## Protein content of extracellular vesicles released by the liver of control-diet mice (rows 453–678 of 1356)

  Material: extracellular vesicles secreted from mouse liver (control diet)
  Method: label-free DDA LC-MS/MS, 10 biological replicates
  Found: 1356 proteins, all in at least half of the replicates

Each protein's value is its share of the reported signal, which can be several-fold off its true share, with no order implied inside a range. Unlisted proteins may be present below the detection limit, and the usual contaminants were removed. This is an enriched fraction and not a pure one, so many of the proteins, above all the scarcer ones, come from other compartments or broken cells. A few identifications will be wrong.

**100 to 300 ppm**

| Gene name | Name | Usual location |
| --- | --- | --- |
| Aadac | Arylacetamide deacetylase | endoplasmic reticulum and microsome membrane |
| Aass | Alpha-aminoadipic semialdehyde synthase, mitochondrial | mitochondrion |
| Acot12 | Acetyl-coenzyme A thioesterase | cytoplasm and cytosol |
| Acsl1 | Long-chain-fatty-acid--CoA ligase 1 | mitochondrion and peroxisome |
| Acsl5 | Long-chain-fatty-acid--CoA ligase 5 | mitochondrion and endoplasmic reticulum |
| Actr1b | Beta-centractin | cytoplasm and cytoskeleton |
| Acy3 | N-acyl-aromatic-L-amino acid amidohydrolase (carboxylate-forming) | apical cell membrane and cytoplasm |
| Ap1g1 | AP-1 complex subunit gamma-1 | Golgi and cytoplasmic vesicle |
| Ap2m1 | AP-2 complex subunit mu | cell membrane and membrane |
| Apex1 | DNA repair nuclease/redox regulator APEX1 | nucleus and nucleolus |
| Arpc1b | Actin-related protein 2/3 complex subunit 1B | cytoplasm and cytoskeleton |
| Atp6v1a | V-type proton ATPase catalytic subunit A | cytoplasm and cytosol |
| Atp6v1b2 | V-type proton ATPase subunit B, brain isoform | apical cell membrane and melanosome |
| Cops3 | COP9 signalosome complex subunit 3 | cytoplasm and nucleus |
| Cops8 | COP9 signalosome complex subunit 8 | cytoplasm and nucleus |
| Cyp2c50 | Cytochrome P450 2C50 | endoplasmic reticulum and microsome membrane |
| Dcaf11 | DDB1- and CUL4-associated factor 11 |  |
| Dcxr | L-xylulose reductase | membrane and apical cell membrane |
| Ddah1 | N(G),N(G)-dimethylarginine dimethylaminohydrolase 1 |  |
| Ddc | Aromatic-L-amino-acid decarboxylase |  |
| Ddx39b/Ddx39a | Spliceosome RNA helicase Ddx39b | nucleus and cytoplasm |
| Dhdh | Trans-1,2-dihydrobenzene-1,2-diol dehydrogenase |  |
| Dlat | Dihydrolipoyllysine-residue acetyltransferase component of pyruvate dehydrogenase complex, mitochondrial | mitochondrion |
| Dstn | Destrin |  |
| Dync1li1 | Cytoplasmic dynein 1 light intermediate chain 1 | cytoplasm and chromosome |
| Echdc1 | Ethylmalonyl-CoA decarboxylase | cytoplasm and cytosol |
| Eif2s3y | Eukaryotic translation initiation factor 2 subunit 3, Y-linked |  |
| Eif3h | Eukaryotic translation initiation factor 3 subunit H | cytoplasm |
| Eif3k | Eukaryotic translation initiation factor 3 subunit K | nucleus and cytoplasm |
| Eif3m | Eukaryotic translation initiation factor 3 subunit M | cytoplasm |
| Fahd1 | Oxaloacetate tautomerase FAHD1, mitochondrial | mitochondrion and cytoplasm |
| Fermt2 | Fermitin family homolog 2 | cytoplasm and cell cortex |
| Fggy | FGGY carbohydrate kinase domain-containing protein |  |
| Fkbp4 | Peptidyl-prolyl cis-trans isomerase FKBP4 | cytoplasm and cytosol |
| Galm | Galactose mutarotase | cytoplasm |
| Gdi1 | Rab GDP dissociation inhibitor alpha | cytoplasm and Golgi |
| Got2 | Aspartate aminotransferase, mitochondrial | mitochondrion and cell membrane |
| Gps1 | COP9 signalosome complex subunit 1 | cytoplasm and nucleus |
| Gstm2 | Glutathione S-transferase Mu 2 | cytoplasm |
| Gsto1 | Glutathione S-transferase omega-1 | cytoplasm and cytosol |
| Gys2 | Glycogen [starch] synthase, liver |  |
| Hint1 | Adenosine 5'-monophosphoramidase HINT1 | cytoplasm and nucleus |
| Hnrnpa3 | Heterogeneous nuclear ribonucleoprotein A3 | nucleus |
| Hnrnpd | Heterogeneous nuclear ribonucleoprotein D0 | nucleus and cytoplasm |
| Hsph1 | Heat shock protein 105 kDa | cytoplasm and nucleus |
| Huwe1 | E3 ubiquitin-protein ligase HUWE1 | cytoplasm and nucleus |
| Hykk | Hydroxylysine kinase | cytoplasm |
| Iars2 | Isoleucine--tRNA ligase, mitochondrial | mitochondrion |
| Ighm | Immunoglobulin heavy constant mu | secreted and cell membrane |
| Ilf2 | Interleukin enhancer-binding factor 2 | nucleus and nucleolus |
| Keg1 | Glycine N-acyltransferase-like protein Keg1 | cytoplasm and cytoskeleton |
| Kpna3 | Importin subunit alpha-4 | cytoplasm and nucleus |
| Krt18 | Keratin, type I cytoskeletal 18 | nucleus and cytoplasm |
| Krt8 | Keratin, type II cytoskeletal 8 | cytoplasm and nucleus |
| Mettl26 | Methyltransferase-like 26 |  |
| Mgst1 | Microsomal glutathione S-transferase 1 | endoplasmic reticulum and mitochondrion |
| Naprt | Nicotinate phosphoribosyltransferase | cytoplasm and cytosol |
| Nit2 | Omega-amidase NIT2 | cytoplasm |
| Nln | Neurolysin, mitochondrial | mitochondrion and cytoplasm |
| Nudt7 | Peroxisomal coenzyme A diphosphatase NUDT7 | peroxisome |
| Pafah1b1 | Platelet-activating factor acetylhydrolase IB subunit beta | cytoplasm and cytoskeleton |
| Por | NADPH--cytochrome P450 reductase | endoplasmic reticulum |
| Ppp2ca/Ppp2cb | Serine/threonine-protein phosphatase 2A catalytic subunit alpha isoform | cytoplasm and nucleus |
| Ppp6c | Serine/threonine-protein phosphatase 6 catalytic subunit | mitochondrion and cytoplasm |
| Prep | Prolyl endopeptidase | cytoplasm |
| Prps1/Prps2 | Ribose-phosphate pyrophosphokinase 1 |  |
| Psmb7 | Proteasome subunit beta type-7 | cytoplasm and nucleus |
| Psmd4 | 26S proteasome non-ATPase regulatory subunit 4 |  |
| Pygb | Glycogen phosphorylase, brain form |  |
| Rab7a | Ras-related protein Rab-7a | cytoplasmic vesicle and phagosome membrane |
| Rad23b | UV excision repair protein RAD23 homolog B | nucleus and cytoplasm |
| Ran | GTP-binding nuclear protein Ran | nucleus and cytoplasm |
| Rgn | Regucalcin | cytoplasm |
| Rpl13 | Large ribosomal subunit protein eL13 | cytoplasm |
| Rpl14 | Large ribosomal subunit protein eL14 | cytoplasm |
| Rpl15 | Large ribosomal subunit protein eL15 | cytoplasm |
| Rpl23a | Large ribosomal subunit protein uL23 | cytoplasm and nucleus |
| Rpl27a | Large ribosomal subunit protein uL15 | cytoplasm |
| Rpl30 | Large ribosomal subunit protein eL30 | cytoplasm |
| Rps13 | Small ribosomal subunit protein uS15 | cytoplasm and nucleus |
| Rps19 | Small ribosomal subunit protein eS19 | cytoplasm and nucleus |
| Rps25 | Small ribosomal subunit protein eS25 | cytoplasm |
| Rps27l | Small ribosomal subunit protein eS27-like |  |
| Rrbp1 | Ribosome-binding protein 1 | endoplasmic reticulum |
| Scly | Selenocysteine lyase | cytoplasm and cytosol |
| Sdhb | Succinate dehydrogenase [ubiquinone] iron-sulfur subunit, mitochondrial | mitochondrion |
| Sec14l4 | SEC14-like protein 4 |  |
| Sec24a | Protein transport protein Sec24A | cytoplasmic vesicle and copii-coated vesicle membrane |
| Sec24c | Sec24 related gene family, member C (S. cerevisiae) |  |
| St13 | Hsc70-interacting protein | cytoplasm |
| Stip1 | Stress-induced-phosphoprotein 1 | cytoplasm and nucleus |
| Tpmt | Thiopurine S-methyltransferase | cytoplasm |
| Trap1 | Heat shock protein 75 kDa, mitochondrial | mitochondrion |
| Tubb2a/Tubb2b | Tubulin beta-2A chain | cytoplasm and cytoskeleton |
| Twf1 | Twinfilin-1 | cytoplasm and cytoskeleton |
| Ugt1a1 | UDP-glucuronosyltransferase 1A1 | endoplasmic reticulum |
| Vps29 | Vacuolar protein sorting-associated protein 29 | cytoplasm and membrane |
| Vps35 | Vacuolar protein sorting-associated protein 35 | cytoplasm and membrane |
| Xdh | Xanthine dehydrogenase/oxidase | cytoplasm and peroxisome |
| Xylb | Xylulose kinase |  |
| Ybx1 | Y-box-binding protein 1 | cytoplasm and nucleus |
| Ywhag | 14-3-3 protein gamma | cytoplasm and cytosol |

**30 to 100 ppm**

| Gene | Description | Usual location |
| --- | --- | --- |
| Acad10 | Acyl-CoA dehydrogenase family member 10 |  |
| Acad9 | Complex I assembly factor ACAD9, mitochondrial | mitochondrion |
| Acads | Short-chain specific acyl-CoA dehydrogenase, mitochondrial | mitochondrion |
| Acadsb | Short/branched chain specific acyl-CoA dehydrogenase, mitochondrial | mitochondrion |
| Acot13 | Acyl-coenzyme A thioesterase 13 | cytoplasm and cytosol |
| Actc1 | Actin, alpha cardiac muscle 1 | cytoplasm and cytoskeleton |
| Adhfe1 | Hydroxyacid-oxoacid transhydrogenase, mitochondrial | mitochondrion |
| Adsl | Adenylosuccinate lyase |  |
| Aifm1 | Apoptosis-inducing factor 1, mitochondrial | mitochondrion and cytoplasm |
| Alb | Albumin | secreted |
| Aldh3a2 | Aldehyde dehydrogenase family 3 member A2 | membrane and microsome membrane |
| Aldh4a1 | Delta-1-pyrroline-5-carboxylate dehydrogenase, mitochondrial | mitochondrion |
| Ap1m1 | AP-1 complex subunit mu-1 | Golgi and cytoplasmic vesicle |
| Ap2a1 | AP-2 complex subunit alpha-1 | cell membrane and membrane |
| Arpc1a | Actin-related protein 2/3 complex subunit 1A | cytoplasm and cytoskeleton |
| Arpc3 | Actin-related protein 2/3 complex subunit 3 | cytoplasm and cytoskeleton |
| Asgr1 | Asialoglycoprotein receptor 1 | membrane |
| Aspg | 60 kDa lysophospholipase |  |
| Baat | Bile acid-CoA:amino acid N-acyltransferase | cytoplasm and cytosol |
| Banf1 | Barrier-to-autointegration factor | nucleus and chromosome |
| Bbox1 | Gamma-butyrobetaine dioxygenase | cytoplasm |
| Blvra | Biliverdin reductase A | cytoplasm and cytosol |
| Blvrb | Flavin reductase (NADPH) | cytoplasm |
| Cdc37 | Hsp90 co-chaperone Cdc37 | cytoplasm |
| Clpp | ATP-dependent Clp protease proteolytic subunit, mitochondrial | mitochondrion |
| Coasy | Bifunctional coenzyme A synthase | cytoplasm and mitochondrion |
| Cops5 | COP9 signalosome complex subunit 5 | cytoplasm and cytosol |
| Cops6 | COP9 signalosome complex subunit 6 | cytoplasm and nucleus |
| Copz1 | Coatomer subunit zeta-1 | cytoplasm and Golgi |
| Coro1c | Coronin-1C | cell membrane and cell projection |
| Ctsc | Dipeptidyl peptidase 1 | lysosome |
| Ctsh | Pro-cathepsin H | lysosome |
| Cul4b | Cullin-4B | cytoplasm and nucleus |
| Cyp2a12 | Cytochrome P450 2A12 | endoplasmic reticulum and microsome membrane |
| Ddi2 | Protein DDI1 homolog 2 | cytoplasm and cytosol |
| Dhx9 | ATP-dependent RNA helicase A | nucleus and nucleoplasm |
| Ecpas | Proteasome adapter and scaffold protein ECM29 | endoplasmic reticulum and endosome |
| Ehd3 | EH domain-containing protein 3 | recycling endosome membrane and cell membrane |
| Eif2a | Eukaryotic translation initiation factor 2A |  |
| Eif3g | Eukaryotic translation initiation factor 3 subunit G | cytoplasm and nucleus |
| Eif4a2 | Eukaryotic initiation factor 4A-II |  |
| Eif4a3 | Eukaryotic initiation factor 4A-III | nucleus and cytoplasm |
| Eif4g1 | Eukaryotic translation initiation factor 4 gamma 1 | cytoplasm and nucleus |
| Ethe1 | Persulfide dioxygenase ETHE1, mitochondrial | cytoplasm and nucleus |
| Etnppl | Ethanolamine-phosphate phospho-lyase | mitochondrion |
| G3bp1 | Ras GTPase-activating protein-binding protein 1 | cytoplasm and cytosol |
| G3bp2 | Ras GTPase-activating protein-binding protein 2 | cytoplasm and stress granule |
| Glyctk | Glycerate kinase | cytoplasm |
| Gss | Glutathione synthetase |  |
| Gstm7 | Glutathione S-transferase |  |
| Gstt3 | Glutathione S-transferase theta-3 | cytoplasm |
| Gyg1 | Glycogenin-1 | cytoplasm and nucleus |
| Haao | 3-hydroxyanthranilate 3,4-dioxygenase | cytoplasm and cytosol |
| Hadha | Trifunctional enzyme subunit alpha, mitochondrial | mitochondrion |
| Hnrnpc | Heterogeneous nuclear ribonucleoproteins C1/C2 | nucleus |
| Hsd11b1 | 11-beta-hydroxysteroid dehydrogenase 1 | endoplasmic reticulum |
| Hsd17b13 | 17-beta-hydroxysteroid dehydrogenase 13 | lipid droplet and endoplasmic reticulum |
| Hsd17b6 | 17-beta-hydroxysteroid dehydrogenase type 6 | microsome membrane and early endosome membrane |
| Hspa1a/Hspa1b | Heat shock 70 kDa protein 1A | cytoplasm and nucleus |
| Iah1 | Isoamyl acetate-hydrolyzing esterase 1 homolog |  |
| Iars1 | Isoleucine--tRNA ligase, cytoplasmic | cytoplasm and cytosol |
| Ido2 | Indoleamine 2,3-dioxygenase 2 |  |
| Lactb2 | Endoribonuclease LACTB2 | mitochondrion |
| Lrrc47 | Leucine-rich repeat-containing protein 47 |  |
| Magohb/Magoh | Protein mago nashi homolog 2 | nucleus |
| Metap2 | Methionine aminopeptidase 2 | cytoplasm |
| Mif | Macrophage migration inhibitory factor | secreted and cytoplasm |
| Mlycd | Malonyl-CoA decarboxylase, mitochondrial | cytoplasm and mitochondrion |
| Mri1 | Methylthioribose-1-phosphate isomerase | cytoplasm and nucleus |
| Ncl | Nucleolin | nucleus and nucleolus |
| Nme2 | Nucleoside diphosphate kinase B | cytoplasm and cell projection |
| Ola1 | Obg-like ATPase 1 | cytoplasm and nucleus |
| Pdxk | Pyridoxal kinase | cytoplasm and cytosol |
| Pgm3 | Phosphoacetylglucosamine mutase |  |
| Pipox | Peroxisomal sarcosine oxidase | peroxisome |
| Pitrm1 | Presequence protease, mitochondrial | mitochondrion |
| Plaa | Phospholipase A-2-activating protein | nucleus and cytoplasm |
| Plpbp | Pyridoxal phosphate homeostasis protein |  |
| Ppp1ca | Serine/threonine-protein phosphatase PP1-alpha catalytic subunit | cytoplasm and nucleus |
| Prkar2a | cAMP-dependent protein kinase type II-alpha regulatory subunit | cytoplasm and cell membrane |
| Prpsap1 | Phosphoribosyl pyrophosphate synthase-associated protein 1 |  |
| Psme2 | Proteasome activator complex subunit 2 |  |
| Ptbp1 | Polypyrimidine tract-binding protein 1 | nucleus |
| Ptgr3 | Prostaglandin reductase-3 | peroxisome |
| Ptpn6 | Tyrosine-protein phosphatase non-receptor type 6 | cytoplasm and nucleus |
| Pzp | Pregnancy zone protein | secreted |
| Q8VE95 | UPF0598 protein C8orf82 homolog |  |
| Rab5c | Ras-related protein Rab-5C | cell membrane and early endosome membrane |
| Rars1 | Arginine--tRNA ligase, cytoplasmic | cytoplasm and cytosol |
| Rdx | Radixin | cell membrane and cytoplasm |
| Rpl13a | Large ribosomal subunit protein uL13 | cytoplasm |
| Rpl17 | Large ribosomal subunit protein uL22 | cytoplasm |
| Rpl19 | Large ribosomal subunit protein eL19 | cytoplasm |
| Rpl23 | Large ribosomal subunit protein uL14 | cytoplasm |
| Rpl26 | Large ribosomal subunit protein uL24 | cytoplasm |
| Rpl38 | Large ribosomal subunit protein eL38 | cytoplasm |
| Rpl7a | Large ribosomal subunit protein eL8 | cytoplasm |
| Rps6 | Small ribosomal subunit protein eS6 | cytoplasm and nucleus |
| Samhd1 | Deoxynucleoside triphosphate triphosphohydrolase SAMHD1 | nucleus and chromosome |
| Sars1 | Serine--tRNA ligase, cytoplasmic | cytoplasm and nucleus |
| Scrn2 | Secernin-2 |  |
| Sds | L-serine dehydratase/L-threonine deaminase | cytoplasm |
| Sec23ip | SEC23-interacting protein | cytoplasmic vesicle and copii-coated vesicle membrane |
| Sec24d | SEC24 homolog D, COPII coat complex component |  |
| Septin7 | Septin-7 | cytoplasm and chromosome |
| Serpinb6 | Serpin B6 | cytoplasm |
| Slc27a2 | Long-chain fatty acid transport protein 2 | endoplasmic reticulum and peroxisome |
| Snrnp200 | U5 small nuclear ribonucleoprotein 200 kDa helicase | nucleus |
| Snrpd3 | Small nuclear ribonucleoprotein Sm D3 | cytoplasm and cytosol |
| Snx5 | Sorting nexin-5 | endosome and early endosome |
| Sod2 | Superoxide dismutase [Mn], mitochondrial | mitochondrion |
| Sptbn2 | Spectrin beta chain |  |
| Sucla2 | Succinate--CoA ligase [ADP-forming] subunit beta, mitochondrial | mitochondrion |
| Tmt1b | Thiol S-methyltransferase TMT1B | endoplasmic reticulum and lipid droplet |
| Tpm3 | Tropomyosin alpha-3 chain |  |
| Tpt1 | Translationally-controlled tumor protein | cytoplasm |
| Ttc36 | Tetratricopeptide repeat protein 36 |  |
| Ttc39c | Tetratricopeptide repeat protein 39C |  |
| Tuba4a | Tubulin alpha-4A chain | cytoplasm and cytoskeleton |
| Ubr4 | E3 ubiquitin-protein ligase UBR4 | cytoplasm and cytoskeleton |
| Ugt2b1 | UDP-glucuronosyltransferase |  |
| Upb1 | Beta-ureidopropionase | cytoplasm |
| Vim | Vimentin | cytoplasm and cytoskeleton |
| Ywhaq | 14-3-3 protein theta | cytoplasm |